# Sus scrofa L-threonine 3-dehydrogenase, mitochondrial (TDH)

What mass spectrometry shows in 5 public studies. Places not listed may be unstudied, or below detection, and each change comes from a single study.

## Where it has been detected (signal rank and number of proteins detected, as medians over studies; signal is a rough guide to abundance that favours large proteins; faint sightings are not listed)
pancreas | rank 700 of 6500 (2 studies, 410 to 990)
liver | rank 930 of 3700 (2 studies, 850 to 1000)
oocytes | rank 640 of 1700 (1 study)

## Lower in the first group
born to hyperglycemic mothers vs born to normoglycemic mothers, in liver of 3-day-old wild-type piglets: 1.7× (n=9)